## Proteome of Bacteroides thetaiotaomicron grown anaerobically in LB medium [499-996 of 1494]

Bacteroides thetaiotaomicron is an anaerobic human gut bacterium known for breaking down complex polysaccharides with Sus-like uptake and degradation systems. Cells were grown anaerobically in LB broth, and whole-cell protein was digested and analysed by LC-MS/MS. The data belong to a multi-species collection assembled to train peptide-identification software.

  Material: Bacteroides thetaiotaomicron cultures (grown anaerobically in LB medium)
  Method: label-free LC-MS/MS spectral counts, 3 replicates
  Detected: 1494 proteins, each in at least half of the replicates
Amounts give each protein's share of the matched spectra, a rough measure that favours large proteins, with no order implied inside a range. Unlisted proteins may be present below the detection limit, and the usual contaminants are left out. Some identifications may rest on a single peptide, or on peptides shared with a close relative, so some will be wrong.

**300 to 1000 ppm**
Gene,Accession,Description
acpP,Q8A2E6,Acyl carrier protein
atpF,Q8A9U9,ATP synthase subunit b
BT_0149,Q8ABG1,Peptidase
BT_0187,Q8ABC3,Possible Pirin family protein
BT_0205,Q8ABA5,Glutamine-dependent NAD+ synthetase
BT_0309,Q8AB03,Dihydrolipoyl dehydrogenase
BT_0315,Q8AAZ7,Vitellogenin II
BT_0318,Q8AAZ4,SusD homolog
BT_0350,Q8AAW2,Xylulose kinase (Xylulokinase)
BT_0409,Q8AAQ5,Putative short-chain dehydrogenase
BT_0410,Q8AAQ4,Sporulation related
BT_0558,Q8AAA7,Mannose-1-phosphate guanylyltransferase
BT_0573,Q8AA92,"Lipoprotein protein, putative"
BT_0578,Q8AA87,UvrABC system protein A
BT_0601,Q8AA64,UDP-N-acetylglucosamine 2-epimerase
BT_0627,Q8AA38,Probable transcriptional regulatory protein BT_0627
BT_0643,Q8AA22,Uncharacterized RNA methyltransferase BT_0643
BT_0674,Q8A9Z1,Carboxynorspermidine decarboxylase
BT_0700,Q8A9W5,GTP pyrophosphokinase
BT_0829,Q8A9I6,UDP-glucose 6-dehydrogenase
BT_0876,Q8A9D9,Putative deiminase
BT_0914a,E7MCA4,DUF4295 domain-containing protein
BT_0925,Q8A992,"ABC transporter, ATP-binding protein"
BT_1007,Q8A910,Putative lipoprotein
BT_1032,Q8A8Y5,"Alpha-1,2-mannosidase family protein"
BT_1037,Q8A8Y0,Concanavalin A-like lectin/glucanase
BT_1073,Q8A8U4,DUF4136 domain-containing protein
BT_1161,Q8A8K6,Putative aminopeptidase C
BT_1186,Q8A8I1,ABC transporter ATP-binding protein
BT_1192,Q8A8H5,Putative xylanase
BT_1220,Q8A8E7,6-phosphogluconolactonase
BT_1236,Q8A8D1,"2,3-cyclic-nucleotide 2-phosphodiesterase"
BT_1238,Q8A8C9,Putative RNA binding protein with S1 RNA-binding domain
BT_1242,Q8A8C5,ABC transporter ATP-binding protein
BT_1294,Q8A880,"Glycogen [starch] synthase, glycosyltransferase"
BT_1311,Q8A863,RNA polymerase sigma factor rpoD (Sigma-A)
BT_1317,Q8A857,Riboflavin synthase alpha chain
BT_1336,Q8A838,Putative translation initiation inhibitor
BT_1440,Q8A7T4,SusC homolog
BT_1448,Q8A7S6,Biotin carboxyl carrier protein
BT_1452,Q8A7S2,Putative outer membrane protein
BT_1476,Q8A7P8,Aspartate aminotransferase
BT_1484,Q8A7P0,AAA-ATPase-like domain-containing protein
BT_1493,Q8A7N1,N-acetyltransferase domain-containing protein
BT_1554,Q8A7H0,Alanine dehydrogenase
BT_1555,Q8A7G9,2-nitropropane dioxygenase-like dioxygenase
BT_1579,Q8A7E5,DUF4468 domain-containing protein
BT_1580,Q8A7E4,Lactoylglutathione lyase
BT_1676,Q8A749,dTTP/UTP pyrophosphatase
BT_1680,Q8A745,Putative NADH dehydrogenase/NAD(P)H nitroreductase
BT_1687,Q8A738,"Sodium pump decarboxylase, gamma subunit"
BT_1688,Q8A737,Biotin carboxyl carrier protein (BCCP)
BT_1714,Q8A711,Sialic acid synthase (N-acetylneuraminate synthase)
BT_1739,Q8A6Y6,UvrABC system protein A
BT_1761,Q8A6W5,DUF4960 domain-containing protein
BT_1798,Q8A6S8,DUF4925 domain-containing protein
BT_1809,Q8A6R7,"Conserved protein, with weak BamHI domain"
BT_1812,Q8A6R4,Putative chaperone DnAJ
BT_1815,Q8A6R1,Low-specificity L-threonine aldolase
BT_1838,Q8A6N9,Putative alanyl dipeptidyl peptidase
BT_1852,Q8A6M5,Cysteine synthase
BT_1878,Q8A6K3,"Putative alpha-1,2-mannosidase"
BT_1911,Q8A6H3,7-alpha-hydroxysteroid dehydrogenase
BT_1924,Q8A6G0,Putative metal-dependent hydrolase
BT_2038,Q8A648,Cation efflux system protein
BT_2056,Q8A630,"Hydrolase, putative"
BT_2150,Q8A5T8,Methylglyoxal synthase
BT_2260,Q8A5H9,Outer membrane protein Omp121
BT_2354,Q8A588,DGQHR domain-containing protein
BT_2360,Q8A582,Transcriptional regulator
BT_2401,Q8A543,Threonine synthase
BT_2434,Q8A513,Pyridine nucleotide-disulphide oxidoreductase
BT_2527,Q8A4S0,Uridine kinase (Uridine monophosphokinase)
BT_2553,Q8A4P4,AAA-ATPase-like domain-containing protein
BT_2566,Q8A4N3,HIT family protein
BT_2627,Q8A4H2,"Putative cell surface protein, have conserved domain"
BT_2629,Q8A4H0,"Putative alpha-1,2-mannosidase"
BT_2658,Q8A4E1,Minor fimbrium subunit Mfa1 C-terminal domain-containing protein
BT_2663,Q8A4D6,Tetratricopeptide repeat family protein
BT_2781,Q8A423,Putative mannose-1-phosphate guanylyltransferase
BT_2783,Q8A421,Transcriptional regulator
BT_2791,Q8A413,Uracil phosphoribosyltransferase
BT_2816,Q8A3Y8,TPR domain-containing protein
BT_2945,Q8A3K9,UDP-N-acetyl-D-mannosamine dehydrogenase
BT_3003,Q8A3F1,Toll-Interleukin receptor
BT_3117,Q8A338,2-dehydropantoate 2-reductase
BT_3233,Q8A2S2,Galactose mutarotase-like protein
BT_3293,Q8A2L2,Beta-galactosidase
BT_3305,Q8A2K0,Fructokinase
BT_3320,Q8A2I5,4-hydroxy-tetrahydrodipicolinate reductase
BT_3336,Q8A2G9,Acyl-[acyl-carrier-protein]--UDP-N-acetylglucosamine O-acyltransferase
BT_3386,Q8A2B9,"ABC transporter, ATP-binding protein"
BT_3409,Q8A296,Cysteine desulfurase
BT_3447,Q8A259,UDP-N-acetylmuramate--L-alanine ligase
BT_3527,Q8A1Y1,"Alpha-1,2-mannosidase"
BT_3552,Q8A1V6,Peptide chain release factor RF-2
BT_3568,Q8A1U0,SusD homolog
BT_3579,Q8A1S9,Topoisomerase IV subunit A
BT_3581,Q8A1S8,Putative dehydrogenase
BT_3637,Q8A1M4,AAA-ATPase-like domain-containing protein
BT_3644,Q8A1L7,UDP-N-acetylmuramoyl-tripeptide--D-alanyl-D-alanine ligase
BT_3689,Q8A1H2,Phosphatidylglycerol lysyltransferase C-terminal domain-containing protein
BT_3714,Q8A1F2,Phospholipid/glycerol acyltransferase
BT_3725,Q8A1E1,Putative outer membrane protein
BT_3737,Q8A1C9,YtxH domain-containing protein
BT_3755,Q8A1B1,Acetyl-coenzyme A synthetase
BT_3756,Q8A1B0,Transcriptional regulator
BT_3787,Q8A179,IPT/TIG domain-containing protein
BT_3792,Q8A174,"Putative alpha-1,6-mannanase"
BT_3810,Q8A157,Putative endothelin-converting enzyme
BT_3813,Q8A154,Rod shape-determining protein MreB
BT_3840,Q8A131,Putative RNA-binding protein rbpA
BT_3855,Q8A116,SusD homolog
BT_3864,Q8A107,Tryptophanyl-tRNA synthetase
BT_3868,Q8A103,"Beta-N-hexosaminidase, glycosyl hyrolase family 20"
BT_3904,Q8A0W7,Putative multidrug resistance protein
BT_3939,Q8A0T2,Single-stranded-DNA-specific exonuclease recJ
BT_3948,Q8A0S3,Uncharacterized protein
BT_3961,Q8A0R0,DUF4302 domain-containing protein
BT_3964,Q8A0Q7,Putative secretory protein
BT_3965,Q8A0Q6,"Putative alpha-1,2-mannosidase"
BT_3981,Q8A0P0,Uncharacterized protein
BT_3987,Q8A0N4,Endo-beta-N-acetylglucosaminidase F1
BT_4001,Q8A0M0,Putative chromosome partitioning protein parB
BT_4046,Q8A0H5,AAA-ATPase-like domain-containing protein
BT_4049,Q8A0H2,Putative ArgK protein with ATPase and kinase domains
BT_4138,Q8A083,Putative aminotransferase
BT_4184,Q8A037,Phosphoglycolate phosphatase
BT_4205,Q8A016,Acyl-[acyl-carrier-protein]--UDP-N-acetylglucosamine O-acyltransferase
BT_4254,Q89ZW7,Putative TPR domain protein
BT_4260,Q89ZW1,Deoxycytidylate deaminase
BT_4304,Q89ZS2,Glycoside transferase family 4
BT_4306,Q89ZS0,DUF4270 domain-containing protein
BT_4310,Q89ZR6,NADPH-dependent glutamate synthase small chain
BT_4321,Q89ZQ5,2-dehydro-3-deoxyphosphooctonate aldolase
BT_4350,Q89ZM7,Tetrapyrrole methylase family protein/MazG family
BT_4386,Q89ZJ1,Hypoxanthine-guanine phosphoribosyltransferase
BT_4445,Q89ZD2,AAA-ATPase-like domain-containing protein
BT_4457,Q89ZC0,LUD domain-containing protein
BT_4474,Q89ZA3,KamA family protein
BT_4503,Q89Z74,MaoC-like domain-containing protein
BT_4557,Q89Z20,Uncharacterized protein
BT_4582,Q89YZ8,Amidophosphoribosyltransferase
BT_4586,Q89YZ4,Histidine triad (HIT) protein
BT_4614,Q89YW7,DUF306 domain-containing protein
BT_4676,Q89YQ5,Putative periplasmic protein
BT_4678,Q89YQ3,L-serine dehydratase
BT_p548229,Q8ABW9,Fimbrillin family protein
cobB,Q8A3H9,NAD-dependent protein deacylase
def,Q8AAP4,Peptide deformylase
fcl,Q8A8E2,GDP-L-fucose synthase
fhs,Q8A9S8,Formate--tetrahydrofolate ligase
fmt,Q8A0S6,Methionyl-tRNA formyltransferase
ftsY,Q8A9A1,Signal recognition particle receptor FtsY
hflX,Q8A5I1,GTPase HflX
hisD,Q8ABA9,Histidinol dehydrogenase
hisG,Q8ABB0,ATP phosphoribosyltransferase
leuA,Q8A6L6,2-isopropylmalate synthase
lpxD,Q8A014,UDP-3-O-acylglucosamine N-acyltransferase
menB,Q89YM9,"1,4-dihydroxy-2-naphthoyl-CoA synthase"
metAA,Q8A531,Homoserine O-acetyltransferase
miaB,Q8A2W0,tRNA-2-methylthio-N(6)-dimethylallyladenosine synthase
nadA,Q8A2Z1,Quinolinate synthase A
pyrI,Q8A9S4,Aspartate carbamoyltransferase regulatory chain
queA,Q8A2U1,S-adenosylmethionine:tRNA ribosyltransferase-isomerase
queF,Q8A7G0,NADPH-dependent 7-cyano-7-deazaguanine reductase
rplM,Q8A0Z6,50S ribosomal protein L13
rplT,Q8AAN9,Large ribosomal subunit protein bL20
rplU,Q89ZR2,Large ribosomal subunit protein bL21
rplV,Q8A481,Large ribosomal subunit protein uL22
rplW,Q8A478,50S ribosomal protein L23
rpmC,Q8A484,Large ribosomal subunit protein uL29
rpsI,Q8A0Z5,Small ribosomal subunit protein uS9
rpsL,Q8A472,Small ribosomal subunit protein uS12
rpsN,Q8A489,Small ribosomal subunit protein uS14
rpsP,Q9RQ15,Small ribosomal subunit protein bS16
rpsU,E7MCA7,30S ribosomal protein S21
rsmH,Q8A251,Ribosomal RNA small subunit methyltransferase H
speA,Q8A2B1,Biosynthetic arginine decarboxylase
susB,G8JZS4,"Glucan 1,4-alpha-glucosidase SusB"
ychF,Q8A339,Ribosome-binding ATPase YchF

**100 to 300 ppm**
Symbol,Protein id,Description
argH,Q8A1D3,Argininosuccinate lyase
aroA,Q8A5Q2,3-phosphoshikimate 1-carboxyvinyltransferase
aroQ,Q8A3W2,3-dehydroquinate dehydratase
asnA,Q8A5V7,Aspartate--ammonia ligase
atpG,Q8A9U6,ATP synthase gamma chain
BT_0128,Q8ABI2,DUF4296 domain-containing protein
BT_0199,Q8ABB1,Thioesterase superfamily like protein
BT_0227,Q8AB83,Outer membrane protein beta-barrel domain-containing protein
BT_0236,Q8AB74,Dipeptidyl-peptidase
BT_0256,Q8AB55,Uncharacterized protein
BT_0261,Q8AB50,Uncharacterized protein
BT_0319,Q8AAZ3,SusD/RagB family nutrient-binding outer membrane lipoprotein
BT_0322,Q8AAZ0,Putative oxidoreductase
BT_0353,Q8AAV9,Putative sugar epimerase/aldolase
BT_0411,Q8AAQ3,"CysQ, sulfite synthesis pathway protein"
BT_0421,Q8AAP3,Tetratricopeptide repeat (TPR) family protein
BT_0428,Q8AAN6,Phenylacetate-coenzyme A ligase
BT_0429,Q8AAN5,Indolepyruvate oxidoreductase subunit iorB
BT_0433,Q8AAN1,Putative xylose repressor
BT_0455,Q8AAK9,Sialidase (Neuraminidase)
BT_0458,Q8AAK6,Beta-mannosidase
BT_0486,Q8AAH9,Altronate hydrolase
BT_0504,Q8AAG1,TonB-dependent outer membrane receptor
BT_0506,Q8AAF9,Beta-hexosaminidase
BT_0524,Q8AAE1,Putative two-component system response regulator
BT_0531,Q8AAD4,Anthranilate synthase component II
BT_0569,Q8AA96,Putative acylhydrolase
BT_0571,Q8AA94,Phenylacetate-coenzyme A ligase
BT_0572,Q8AA93,Acetohydroxyacid synthase small subunit Related
BT_0577,Q8AA88,LysM-repeat protein
BT_0599,Q8AA66,UDP-glucose 6-dehydrogenase
BT_0612,Q8AA53,Putative aminotransferase
BT_0618,Q8AA47,Electron transport complex subunit C
BT_0645,Q8AA20,Outer membrane protein beta-barrel domain-containing protein
BT_0647,Q8AA18,Thiamine phosphate pyrophosphorylase
BT_0658,Q8AA07,Uncharacterized protein
BT_0677,Q8A9Y8,Thioredoxin (TRX)
BT_0679,Q8A9Y6,Cation efflux system protein czcB
BT_0697,Q8A9W8,Putative phosphatase/phosphohexomutase
BT_0702,Q8A9W3,Chloramphenicol acetyltransferase (CAT-III)
BT_0712,Q8A9V3,ATP synthase epsilon chain
BT_0747,Q8A9R8,Putative phosphatidylinositol-4-phosphate 5-kinase
BT_0778,Q8A9N7,Polyphosphate kinase 2-like protein
BT_0787,Q8A9M8,Succinyl-CoA ligase
BT_0792,Q8A9M3,Xylulose kinase (Xylulokinase)
BT_0804,Q8A9L1,Putative carbon-nitrogen hydrolase
BT_0828,Q8A9I7,"dTDP-4-dehydrorhamnose 3,5-epimerase"
BT_0832,Q8A9I3,Putative phosphoserine phosphatase
BT_0848,Q8A9G7,Uncharacterized protein
BT_0871,Q8A9E4,"Diacylglycerol kinase-like, catalytic region"
BT_0882,Q8A9D3,Putative GTP cyclohydrolase 1 type 2
BT_0903,Q8A9B2,"BatE, TRP domain containing protein"
BT_0906,Q8A9A9,VWFA domain-containing protein
BT_0909,Q8A9A6,"von Willebrand factor-like, type A"
BT_0911,Q8A9A4,Putative integration host factor IHF alpha subunit
BT_0970,Q8A947,D-ribitol-5-phosphate phosphatase
BT_1008,Q8A909,Xylanase
BT_1015,Q8A902,Putative oxidoreductase
BT_1035,Q8A8Y2,"Coagulation factor 5/8 type, C-terminal"
BT_1054,Q8A8W3,DNA helicase
BT_1057,Q8A8W0,Putative exonuclease
BT_1058,Q8A8V9,Two-component system sensor histidine kinase
BT_1077,Q8A8U0,Putative aspartate aminotransferase
BT_1085,Q8A8T2,Putative lipoprotein
BT_1091,Q8A8S6,Cation-transporting ATPase pacS
BT_1146,Q8A8M1,Putative metallo-beta-lactamase
BT_1200,Q8A8G7,DUF4251 domain-containing protein
BT_1205,Q8A8G2,"Putative ATPase, AAA family"
BT_1274,G8JZT1,L-fuculose-1-phosphate aldolase
BT_1287,Q8A887,DUF4840 domain-containing protein
BT_1296,Q8A878,V-type ATP synthase subunit I
BT_1300,Q8A874,DUF2764 domain-containing protein
BT_1320,Q8A854,Phosphate-specific transport system accessory protein PhoU
BT_1360,Q8A814,tRNA/rRNA methyltransferase
BT_1361,Q8A813,DNA repair protein RecN
BT_1362,Q8A812,Flavoprotein
BT_1363,Q8A811,DNA Pol III Epsilon Chain
BT_1382,Q8A7Z2,Putative protease
BT_1393,Q8A7Y1,4-carboxymuconolactone decarboxylase
BT_1400,Q8A7X4,Putative hydrolase
BT_1412,Q8A7W2,Iron-sulfur flavoprotein
BT_1414,Q8A7W0,Alginate export domain-containing protein
BT_1439,Q8A7T5,SusD homolog
BT_1480,Q8A7P4,DUF3805 domain-containing protein
BT_1500,Q8A7M4,Ribonuclease G
BT_1537,Q8A7I7,Putative NADH dehydrogenase
BT_1551,Q8A7H3,Peptidase M1A and M12B
BT_1578,Q8A7E6,Putative metal dependent hydrolase
BT_1610,Q8A7B5,DNA polymerase III subunit gamma/tau
BT_1625,Q8A7A0,Putative exported fucosidase
BT_1634,Q8A791,Putative aminoglycoside phosphotransferase
BT_1666,Q8A759,"Hydrolase, haloacid dehalogenase-like hydrolase"
BT_1667,Q8A758,Uncharacterized protein
BT_1675,Q8A750,"Conserved protein, with a conserved TPR domain"
BT_1678,Q8A747,DUF2520 domain-containing protein
BT_1693,Q8A732,"Periplasmic linker protein, putative multidrug resistance protein"
BT_1694,Q8A731,"Transporter, AcrB/D/F family"
BT_1721,Q8A704,Putative glucose-1-P-cytidylyltransferase
BT_1746,Q8A6X9,AAA domain-containing protein
BT_1799,Q8A6S7,Putative vitamin B12 receptor
BT_1828,Q8A6P9,"Conserved protein, with a weak D-galactarate dehydratase/altronate hydrolase domain"
BT_1834,Q8A6P3,Putative hydrogenase
BT_1842,Q8A6N5,Alpha-L-fucosidase
BT_1871,Q8A6L0,Retaining alpha-galactosidase
BT_1879,Q8A6K2,Protease IV
BT_1913,Q8A6H1,Nicotinate phosphoribosyltransferase
BT_1916,Q8A6G8,Putative methylmalonyl-CoA decarboxylase biotin
BT_1952,Q8A6D2,"Fe3+ ABC transporter, periplasmic iron-binding protein"
BT_1971,Q8A6B4,Catalase
BT_1972,Q8A6B3,Phosphoenolpyruvate synthase/pyruvate phosphate dikinase
BT_1976a,E7MCA5,Putative lipoprotein
BT_2017,Q8A669,Glucose-1-phosphate thymidylyltransferase
BT_2019,Q8A667,Polyphosphate kinase
BT_2034,Q8A652,Two-component system response regulator
BT_2035,Q8A651,Putative ABC transporter ATP-binding protein
BT_2039,Q8A647,"Cation efflux system protein, AcrB/AcrD/AcrF family protein"
BT_2049,Q8A637,Transcriptional regulator
BT_2052,Q8A634,Putative membrane protein
BT_2059,Q8A627,TonB
BT_2077,Q8A609,Acetolactate synthase large subunit
BT_2086,Q8A600,Choloylglycine hydrolase
BT_2103,Q8A5Y3,Transcriptional regulator
BT_2128,Q8A5V8,Fucose kinase
BT_2146,Q8A5U2,4-alpha-glucanotransferase
BT_2159,Q8A5S9,Putative oxidoreductase
BT_2179,Q8A5Q9,Putative DNA mismatch repair protein
BT_2201,Q8A5N7,SusD homolog
BT_2202,Q8A5N6,"Putative outer membrane protein, probably involved in nutrient binding"
BT_2228,Q8A5L1,Uncharacterized protein
BT_2269,Q8A5H0,SusD homolog
BT_2274,Q8A5G5,Uncharacterized protein
BT_2365,Q8A577,SusD homolog
BT_2402,Q8A542,Phosphoglycerate mutase
BT_2404,Q8A540,L-asparaginase I
BT_2407,Q8A537,NAD-utilizing dehydrogenase
BT_2418,Q8A526,START-like domain-containing protein
BT_2435,Q8A512,MarR family transcriptional regulator
BT_2438,Q8A509,Outer membrane protein beta-barrel domain-containing protein
BT_2439,Q8A508,Beta-N-acetylhexosaminidase
BT_2472,Q8A4X5,Histone H1-like protein Hc1
BT_2505,Q8A4U2,GntR family transcriptional regulator
BT_2521,Q8A4S6,RNA polymerase sigma-54
BT_2541,Q8A4Q6,Putative calcium-transporting ATPase
BT_2547,Q8A4Q0,Fe-S metabolism associated SufE
BT_2548,Q8A4P9,Leucine aminopeptidase
BT_2554,Q8A4P3,Putative DNA-binding protein
BT_2573,Q8A4M6,Glutamate/gamma-aminobutyrate anti-porter
BT_2632,Q8A4G7,Glycoside hydrolase family 125 protein
BT_2662,Q8A4D7,Alpha-galactosidase
BT_2679,Q8A4C4,"Putative ion-channel protein, putative oxidoreductase"
BT_2690,Q8A4B3,Histidine ammonia-lyase
BT_2691,Q8A4B2,Methenyltetrahydrofolate cyclohydrolase
BT_2732,Q8A471,DUF3467 domain-containing protein
BT_2744,Q8A459,Acetyltransferase
BT_2758,Q8A445,Phosphate-selective porin O and P
BT_2759,Q8A444,DUF2795 domain-containing protein
BT_2782,Q8A422,Long-chain-fatty-acid--CoA ligase
BT_2801,Q8A403,Inositol-1-monophosphatase
BT_2806,Q8A3Z8,SusD homolog
BT_2807,Q8A3Z7,"Glycoside hydrolase, family 35"
BT_2834,Q8A3X0,Peptidyl-dipeptidase
BT_2850,Q8A3V4,Histidine kinase
BT_3021,Q8A3D3,DUF2264 domain-containing protein
BT_3033,Q8A3C1,DNA topoisomerase IV subunit B
BT_3072,Q8A383,Collagenase
BT_3078,Q8A377,5-nitroimidazole antibiotic resistance protein
BT_3081,Q8A374,Putative pectin degradation protein
BT_3129,Q8A326,Putative flagellar motor protein MotB
BT_3152,Q8A303,ATP-dependent DNA helicase
BT_3169,Q8A2Y6,Alpha-xylosidase
BT_3186,Q8A2W9,Dihydrolipoyl dehydrogenase
BT_3226,Q8A2S9,"Uroporphyrinogen-III synthase HemD, putative"
BT_3247,Q8A2Q8,DUF2723 domain-containing protein
BT_3255,Q8A2Q0,Putative N6-adenine-specific DNA methylase
BT_3261,Q8A2P4,Octaprenyl-diphosphate synthase
BT_3264,Q8A2P1,Putative pyrophosphatase
BT_3306,Q8A2J9,Putative sugar isomerase
BT_3312,Q8A2J3,Glucosylceramidase
BT_3319,Q8A2I6,Signal peptidase I
BT_3335,Q8A2H0,Carbohydrate-binding domain-containing protein
BT_3355,Q8A2F0,Putative auxin-regulated protein
BT_3392,Q8A2B3,Nitroreductase
BT_3519,Q8A1Y9,SusC homolog
BT_3520,Q8A1Y8,SusD homolog
BT_3550,Q8A1V8,Putative long-chain-fatty-acid--CoA ligase
BT_3569,Q8A1T9,SusC homolog
BT_3622,Q8A1N7,Glycoside transferase family 2
BT_3646,Q8A1L5,Dihydropteroate synthase
BT_3721,Q8A1E5,DUF2007 domain-containing protein
BT_3727,Q8A1D9,Exo-alpha-sialidase
BT_3734,Q8A1D2,Oxidoreductase
BT_3743,Q8A1C3,DUF5018 domain-containing protein
BT_3758,Q8A1A8,Acetylornithine aminotransferase
BT_3790,Q8A176,DUF1735 domain-containing protein
BT_3801,Q8A166,"RteB, two-component system response regulator"
BT_3806,Q8A161,Translocation and assembly module TamB C-terminal domain-containing protein
BT_3809,Q8A158,ABC transporter ATP-binding protein
BT_3819,Q8A148,PSP1 C-terminal domain-containing protein
BT_3821,Q8A146,Methylenetetrahydrofolate reductase
BT_3854,Q8A117,SusC homolog
BT_3859,Q8A112,GxGYxY sequence motif-containing protein
BT_3879,Q8A0Z2,Putative translation initiation factor SUI1
BT_3908,Q8A0W3,ATPase dynein-related AAA domain-containing protein
BT_3912,Q8A0V9,Chromosome segregation protein SMC
BT_3919,Q8A0V2,Putative biopolymer transport protein
BT_3922,Q8A0U9,Putative ThiJ family intracellular protease/amidase
BT_3946,Q8A0S5,Ribulose-phosphate 3-epimerase
BT_3960,Q8A0R1,"Alpha-1,2-mannosidase-like protein"
BT_3962,Q8A0Q9,Glycoside hydrolase family 92
BT_3975,Q8A0P6,3-dehydroquinate synthase
BT_3984,Q8A0N7,SusD homolog
BT_3985,Q8A0N6,"Glycoside hydrolase Family 18, chitinase_18"
BT_3998,Q8A0M3,GTP pyrophosphokinase
BT_4002,Q8A0L9,"ATPase, ParA family"
BT_4005,Q8A0L6,NigD-like C-terminal domain-containing protein
BT_4050,Q8A0H1,Beta-galactosidase
BT_4052,Q8A0G9,Putative ABC transporter ATP-binding protein
BT_4063,Q8A0F8,"NADH dehydrogenase I, chain I"
BT_4108,Q8A0B3,Glycoside hydrolase family 15
BT_4128,Q8A093,Putative Sua5/yciO/yrdC family protein
BT_4194,Q8A027,Putative integral membrane protein
BT_4204,Q8A017,Plasmid pRiA4b Orf3-like domain-containing protein
BT_4243,Q89ZX8,Glycosyl hydrolase family 109 protein 1
BT_4247,Q89ZX4,SusC homolog
BT_4252,Q89ZW9,Glycosyl hydrolase family 109 protein 2
BT_4259,Q89ZW2,Carboxy-terminal processing protease
BT_4293,Q89ZT3,AAA-ATPase-like domain-containing protein
BT_4331,Q89ZP5,Putative methyltransferase
BT_4334,Q89ZP2,FtsK/SpoIIIE family protein
BT_4337,Q89ZN9,Beta-hexosaminidase
BT_4360,Q89ZL7,Uncharacterized protein
BT_4361,Q89ZL6,Tetratricopeptide repeat protein
BT_4375,Q89ZK2,Transcriptional regulator
BT_4383,Q89ZJ4,Putative sugar kinase
BT_4399,Q89ZH8,Lactonase family protein
BT_4411,Q89ZG6,DUF4627 domain-containing protein
BT_4418,Q89ZF9,Cell division protein ZapA
BT_4451,Q89ZC6,Putative MTA/SAH nucleosidase
BT_4453,Q89ZC4,"6-carboxy-5,6,7,8-tetrahydropterin synthase"
BT_4458,Q89ZB9,Pyridoxal kinase
BT_4468,Q89ZA9,Arsenate reductase family protein
BT_4494,Q89Z83,N-acetyltransferase domain-containing protein
BT_4506,Q89Z71,Putative acetyltransferase
BT_4516,Q89Z61,DUF262 domain-containing protein
BT_4537,Q89Z40,DUF262 domain-containing protein
BT_4538,Q89Z39,Type I restriction enzyme EcoR124II M protein
BT_4553,Q89Z24,NAD-dependent epimerase/dehydratase
BT_4590,Q89YZ0,DUF3276 family protein
BT_4592,Q89YY8,Sec translocon accessory complex subunit YajC
BT_4611,Q89YX0,Putative bacterioferritin co-migratory protein
BT_4628,Q89YV3,ATP-dependent helicase
BT_4663,Q89YR8,Two-component system sensor histidine kinase/response
BT_4689,Q89YP2,Pullulanase
BT_4694,Q89YN7,Cation efflux system protein
BT_4695,Q89YN6,Outer membrane efflux protein
BT_4699,Q89YN2,"Putative hydrolase, haloacid dehalogenase-like hydrolase"
BT_4738,Q89YJ3,Formate acetyltransferase
BT_p548231,Q8ABW7,Chromosome-partitioning ATPase
BT_p548232,Q8ABW6,Uncharacterized protein
BT_p548235,Q8ABW3,Fido domain-containing protein
coaD,Q8A3C0,Phosphopantetheine adenylyltransferase
cutC,Q89ZG1,PF03932 family protein CutC
cysN,Q8AAP9,Sulfate adenylyltransferase subunit 1
dapA,Q8A9C0,4-hydroxy-tetrahydrodipicolinate synthase
ddl,Q8A1F3,D-alanine--D-alanine ligase
der,Q8A135,GTPase Der
dnaJ,Q8A8C3,Chaperone protein DnaJ
dut,Q8A245,Deoxyuridine 5'-triphosphate nucleotidohydrolase
era,Q8A136,GTPase Era
folE,Q8A0U0,GTP cyclohydrolase 1
ftsH,Q8A0L4,ATP-dependent zinc metalloprotease FtsH
glsB,Q8A247,Glycine N(alpha)-acyltransferase
hisB,Q8ABA7,Histidine biosynthesis bifunctional protein HisB
hppA,Q8A294,Putative K(+)-stimulated pyrophosphate-energized sodium pump
infC,Q8AAP1,Translation initiation factor IF-3
ispF,Q8A0Y7,"2-C-methyl-D-erythritol 2,4-cyclodiphosphate synthase"
kdsB,Q8A9S0,3-deoxy-manno-octulosonate cytidylyltransferase
leuB,Q8A6M0,3-isopropylmalate dehydrogenase
leuC,Q8A6L7,3-isopropylmalate dehydratase large subunit
lysA,Q8A800,Diaminopimelate decarboxylase
miaA2,Q89ZQ3,tRNA dimethylallyltransferase 2
mnmA1,Q8ABF5,tRNA-specific 2-thiouridylase MnmA 1
mnmE,Q89Z26,tRNA modification GTPase MnmE
mraZ,Q8A250,Transcriptional regulator MraZ
murA,Q8A681,UDP-N-acetylglucosamine 1-carboxyvinyltransferase
murG,Q8A258,UDP-N-acetylglucosamine--N-acetylmuramyl-(pentapeptide) pyrophosphoryl-undecaprenol N-acetylglucosamine transferase
murI,Q8A1E4,Glutamate racemase
mutL,Q8A120,DNA mismatch repair protein MutL
nqrC,Q8A8K9,Na(+)-translocating NADH-quinone reductase subunit C
nusG,Q8A464,Transcription termination/antitermination protein NusG
pdxB,Q8A2E4,Erythronate-4-phosphate dehydrogenase
prfA,Q8A011,Peptide chain release factor 1
prfC,Q8A6Z6,Peptide chain release factor 3
prmA,Q8AAZ8,Ribosomal protein L11 methyltransferase
purU,Q8A7Z3,Formyltetrahydrofolate deformylase
pyrK,Q8A9C4,"Dihydroorotate dehydrogenase B (NAD(+)), electron transfer subunit"
rimO,Q8A9A2,Ribosomal protein uS12 methylthiotransferase RimO
rimP,Q8A2A3,Ribosome maturation factor RimP
rplN,Q8A486,Large ribosomal subunit protein uL14
rpmA,Q89ZR3,Large ribosomal subunit protein bL27
rpmB,Q8A999,Large ribosomal subunit protein bL28
rpmH,Q8A1F6,Large ribosomal subunit protein bL34
rpmI,Q8AAP0,Large ribosomal subunit protein bL35
rpsK,Q8A4A0,Small ribosomal subunit protein uS11
rpsT,Q8A276,Small ribosomal subunit protein bS20
rsmI,Q8A5G6,Ribosomal RNA small subunit methyltransferase I
ruvB,Q8A2M0,Holliday junction branch migration complex subunit RuvB
sucC,Q8A9M7,Succinate--CoA ligase [ADP-forming] subunit beta
surE,Q8A0L8,5'-nucleotidase SurE
susD,Q8A1G2,Starch-binding protein SusD
thiL,Q8A6J9,Thiamine-monophosphate kinase
thyA,Q8A639,Thymidylate synthase
trmB,Q8A0X7,tRNA (guanine-N(7)-)-methyltransferase
trpD,Q8AAD5,Anthranilate phosphoribosyltransferase
udk,Q8ABC6,Uridine kinase
uppS,Q8A1E0,Isoprenyl transferase
yidC,Q8AA76,Membrane protein insertase YidC